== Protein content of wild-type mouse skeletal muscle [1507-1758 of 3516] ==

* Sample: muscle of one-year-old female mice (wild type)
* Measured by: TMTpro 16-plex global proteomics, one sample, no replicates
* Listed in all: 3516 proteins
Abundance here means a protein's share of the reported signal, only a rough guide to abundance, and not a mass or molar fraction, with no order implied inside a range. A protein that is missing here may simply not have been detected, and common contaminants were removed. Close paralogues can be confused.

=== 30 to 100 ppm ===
Aip; Alyref; Ampd3; Arf6; Arhgef7; Cav3; Cda; Cep170; Chmp4b; Chordc1; Cops7a; Cyfip1; Ddah2; Ddi2; Dnajc11; Dpp4; Dpt; E0CYV9 (Uncharacterized protein C4orf54 homolog); Eml2; Endog; Fgf1.
Flii; Fubp1; Gaa; Gas2; Ggt5; Hnrnpdl; Itga7; Itpr3; Lamp1; Lbr; Lims1; Lman2; Lnpep; Mat2b; Mcts1; Mia3; Mmab; Mthfd1l; Naa15; Nap1l1; Ndufaf3.
Niban2; Nsdhl; Ociad1; Parp1; Plxnb2; Pmpcb; Ppm1a; Ppm1f; Ppp2r5e; Ppp3cb; Prpf19; Ptpra; Rbm14; Reep5; Rexo2; Rpl17; Rpl37; S100a6; Safb2; Scamp1; Sec13.
Sh3gl1; Slc30a9; Snrpd3; Srp68; Swap70; Tbc1d17; Them4; Timm8b; Timm9; Trip10; U2surp; Ube2k; Ufm1; Vbp1; Vps29; Ybx1.

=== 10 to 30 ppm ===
Aarsd1; Abcc9; Abcf1; Abcf2; Acbd5; Acp6; Actr10; Akr1e2; Akt1; Ankfy1; Ankrd17; Apoc3; Aprt; Arf4; Arhgap17; Arl1; Armc1; Atg7; Bag6; Cadm4; Carnmt1; Casp8; Cd79a; Cd9; Cdh1; Cdh5; Ces2e; Chmp5; Clasp1.
Cmpk2; Cnbp; Cnot1; Col11a1; Cox17; Cox6a1; Cpne1; Cpne3; Ctsh; Dcaf8; Ddx21; Ddx42; Dera; Dip2b; Drg1; Drg2; Dtx3l; Dynll1; Eif2a; Eif3h; Eif5b; Emc8; Enpp3; Epb42; Eppk1; Eps15; Exoc8; Fhod1; Fn3krp.
Fnta; Gad2; Gga1; Gjb6; Gstm7; Gstt3; Hip1r; Hm13; Hnrnpul1; Hsd17b11; Hspb7; Igbp1; Inhca; Ipo9; Irgq; Iscu; Itgb3; Klhl31; Lamtor3; Lancl1; Limch1; Lipe; Lnpk; Lpl; Lrrc57; Lrrfip1; Lzic; Man2a1; Mapk12.
Mcpt4; Mff; Mgll; Mob1b; Mrpl37; Msrb2; Mtnd5; Mybbp1a; Myl6b; Myof; Ncbp2; Nedd8; Nexn; Ngef; Nisch; Nlrx1; Nolc1; Nop56; Nudt16; Oxnad1; Oxsm; P01843 (Ig lambda-1 chain C region); Parp3; Parvb; Pde1a; Pfdn2; Pitpnb; Pkn1; Plcg1.
Poldip2; Ppp1r12c; Ppp6c; Prrc1; Psmd9; Psme3; Ptbp3; Ptgis; Ptk2b; Ptpn23; Rapgef2; Rbbp9; Rbm25; Rbp4; Rdh14; Rer1; Rhot1; Rhot2; Rmdn2; Rmdn3; Rpl36a; Rps26; Rwdd1; Sae1; Sec62; Sec63; Selenof; Sirt5; Slc12a3.
Slco1b2; Slirp; Smap2; Snrpd2; Sntb2; Spcs2; Specc1; Srsf2; Srsf4; Srsf6; Ssr3; Ssr4; Stk24; Stx7; Sun2; Th; Timm10; Tm9sf2; Tm9sf3; Tnks1bp1; Tollip; Tra2b; Ube2d3; Ube2o; Ubqln2; Ufd1; Umps; Wdr44.